LOC106562416, 72 kDa type IV collagenase, Salmo salar

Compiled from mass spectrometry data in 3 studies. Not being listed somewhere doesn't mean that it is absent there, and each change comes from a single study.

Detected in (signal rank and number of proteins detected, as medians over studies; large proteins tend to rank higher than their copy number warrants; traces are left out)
blood serum: #130 of 440 (1 study)
blood plasma: #160 of 370 (1 study)
pituitary gland: #6000 of 9400 (1 study)